## FAT2 Protocadherin Fat 2 in Homo sapiens

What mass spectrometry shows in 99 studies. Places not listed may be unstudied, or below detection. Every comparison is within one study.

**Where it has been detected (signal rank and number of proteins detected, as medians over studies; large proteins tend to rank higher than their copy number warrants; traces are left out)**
  HBLAK cells	no. 150 of 2400 (1 study)
  N/TERT-1 keratinocytes	no. 290 of 6900 (1 study)
  esophageal epithelium	no. 200 of 2500 (1 study)
  VM-Cub-1 cells	no. 280 of 2400 (1 study)
  Ishikawa cells	no. 530 of 6800 (1 study)
  cerebrospinal fluid	no. 190 of 750 (25 studies, middle half 150 to 340)
  breast milk	no. 180 of 460 (1 study)
  SCaBER cells	no. 780 of 5400 (1 study)
  RT-112 cells	no. 620 of 2600 (1 study)
  OKF6/TERT1 cells	no. 870 of 4100 (1 study)
  urothelial cells	no. 1300 of 7500 (1 study)
  urothelial cells (Homo sapiens with BK polyomavirus)	no. 1400 of 7500 (1 study)
  ovarian tumor	no. 1600 of 8900 (1 study)
  KYSE-270 cells	no. 1700 of 8300 (1 study)
  organotypic epidermis	no. 1500 of 6700 (1 study)
  soleus muscle	no. 1200 of 3600 (1 study)
  cerebellum	no. 1200 of 3700 (5 studies, 490 to 2100)
  HBEC3-KT cells	no. 1400 of 4600 (1 study)
  skull	no. 1200 of 3300 (1 study)
  cerebellar cortex	no. 810 of 1500 (1 study)
  HaCaT cells (Homo sapiens with Human alphaherpesvirus 1)	no. 1700 of 5800 (1 study)
  Hs 766T cells	no. 1200 of 2700 (1 study)
  blood platelets	no. 1600 of 4100 (1 study)
  HaCaT cells	no. 2200 of 7100 (4 studies, 1500 to 2700)
  uterine fluid	no. 1300 of 2400 (1 study)
  esophagus	no. 2000 of 4700 (2 studies, 1800 to 2100)
  epidermis	no. 1500 of 2600 (1 study)
  urine	no. 1400 of 2300 (1 study)
  oral squamous cell carcinoma	no. 2300 of 4600 (1 study)
  skin	no. 2500 of 5300 (2 studies, 1800 to 3100)
  heart left ventricle	no. 1800 of 2500 (1 study)
  craniopharyngioma	no. 2600 of 5300 (1 study)
  MCF10A cells	no. 3000 of 7200 (3 studies, 2400 to 3400)
  head and neck squamous cell carcinoma tumor	no. 3400 of 9200 (1 study)
  bronchial epithelial cells	no. 2500 of 4600 (2 studies, 2100 to 2800)
  OVCAR-3 cells	no. 3500 of 8700 (2 studies, 2500 to 4400)
  OV231 cells	no. 3300 of 7200 (1 study)
  cultured breast cell line	no. 3400 of 6900 (1 study)
  skin organoid epidermis	no. 3400 of 7100 (1 study)
  colorectal tumor	no. 4300 of 10000 (1 study)
  renal proximal tubular epithelial cells	no. 3900 of 7500 (1 study)
  PEO1 cells	no. 3600 of 6300 (1 study)
  keratinocytes	no. 3100 of 4600 (2 studies, 2800 to 3400)
  bronchial epithelial cells (Homo sapiens with Severe acute respiratory syndrome-related coronavirus)	no. 3600 of 5400 (1 study)
  renal proximal tubular epithelial cells (Homo sapiens with BK polyomavirus)	no. 4200 of 7500 (1 study)
  HMC3 cells	no. 4500 of 8200 (1 study)
  OV81.2 cells	no. 4400 of 7200 (1 study)

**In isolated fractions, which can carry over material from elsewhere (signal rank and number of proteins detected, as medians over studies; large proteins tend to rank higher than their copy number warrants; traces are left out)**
  HNSCC cell lines, culture medium	no. 13 of 3000 (1 study)
  HaCaT cells, cell surface	no. 9 of 1100 (1 study)
  HBEC34-KT cells, culture medium	no. 77 of 5000 (1 study)
  cerebrospinal fluid, extracellular vesicles	no. 54 of 1300 (1 study)
  A431 cells, culture medium	no. 54 of 1100 (1 study)
  HPDE cells, culture medium	no. 110 of 2000 (1 study)
  HPDE H6c7 cells, culture medium	no. 64 of 510 (1 study)
  cerebrospinal fluid, depleted of abundant proteins	no. 110 of 1400 (2 studies, 100 to 120)
  HaCaT cells, culture medium	no. 110 of 1100 (3 studies, 26 to 180)
  BxPC-3 cells, culture medium	no. 190 of 2600 (1 study)
  JEG-3 cells, extracellular vesicles (Homo sapiens with Zika virus)	no. 180 of 1600 (1 study)
  cerebrospinal fluid, bead-enriched fraction	no. 180 of 880 (1 study)
  nasal epithelial cells, mucus	no. 380 of 4000 (1 study)
  N/TERT keratinocytes, cell surface	no. 330 of 2800 (1 study)
  JEG-3 cells, extracellular vesicles	no. 250 of 1600 (1 study)
  bronchial epithelial cells, mucus	no. 400 of 4000 (1 study)
  MCF-12F cells, mitochondria	no. 340 of 2100 (1 study)
  RL95-2 cells, extracellular vesicles	no. 350 of 1400 (1 study)
  MDA-MB-468 cells, culture medium	no. 580 of 2400 (1 study)

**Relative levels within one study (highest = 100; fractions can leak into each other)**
  upper aerodigestive tract cancer cell lines 100, thyroid cancer cells 31, esophagus cancer cell lines 30, ovary cancer cell lines 15, down to stomach cancer cell lines 4
  HCC1187 cells 100, HCC70 cells 39, BT-549 cells 38, SK-BR-3 cells 38, down to LCC2 cells 30
  HCC2157 cells 100, HCC1599 cells 53, MDA-MB-468 cells 29, BT-549 cells 28, down to MDA-MB-231 cells 27
  KYSE-270 cells 100, TT cells 2, COR-L24 cells 1, SU.86.86 cells 1
  CAL-33 cells 100, SK-N-AS cells 12, Jurkat cells 11, HEK293T cells 7
  MCF-12F cells mitochondria 100, T47D cells mitochondria 20, MDA-MB-231 cells mitochondria 13

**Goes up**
  term vs second trimester gestation [extracellular vesicles isolated from human amniotic fluid]: 6.2-fold (n=6)
  V8 protease (24 h) vs vehicle control [culture medium of human HaCaT keratinocytes]: 2.1-fold (n=5)
  passage 0 vs day 17 of differentiation [human induced pluripotent stem cells differentiated into keratinocytes in culture]: 2.6-fold (n=5)
  squamous cell carcinoma vs adenocarcinoma [early-stage non-small cell lung cancer tumours]: 3.4-fold (n=32)

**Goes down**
  SARS-CoV infection vs mock, both vehicle-treated [primary normal human bronchial epithelial cells (NHBE) grown in culture]: 2.2-fold (n=6)
  SARS-CoV-2 infection vs mock, both vehicle-treated [primary normal human bronchial epithelial cells (NHBE) grown in culture]: 2.8-fold (n=6)
  0.1% blood spike-in vs no blood [cerebrospinal fluid from human donors]: 1.7-fold (n=4)
  toxic epidermal necrolysis vs healthy skin [pan-cytokeratin-positive keratinocytes laser-microdissected from FFPE skin biopsies of people]: 1.7-fold (n=5)
  10 µM TBBPA vs DMSO (8 days) [in vitro differentiated human SGBS adipocytes]: quantified only in DMSO 8 days (n=4)
  10 µM TCBPS vs DMSO (8 days) [in vitro differentiated human SGBS adipocytes]: 1.9-fold (n=4)

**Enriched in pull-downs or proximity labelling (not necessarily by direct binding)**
  nanoparticle set B enrichment vs no nanoparticles [human cerebrospinal fluid peptides in the flow-through of mixed-mode anion exchange glycopeptide enrichment]: 5.7-fold (n=2)
  TLR7 probe vs IgG control [streptavidin pull-downs of cell-surface proximity-labelled human MEL562 melanoma cells]: 12-fold (n=3)

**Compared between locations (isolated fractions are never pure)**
  extracellular vesicles vs input CSF [Homo sapiens cerebrospinal fluid]: 3.1-fold higher (n=2, technical repeats)

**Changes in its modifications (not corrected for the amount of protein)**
  S4254 phosphorylation (Q9NYQ8): 10% serum (10 min) vs untreated [human HaCaT cells]: 4.3-fold lower (n=4)
  Y4174 phosphorylation (Q9NYQ8): 10% serum (10 min) vs untreated [human HaCaT cells]: 2.3-fold higher (n=4)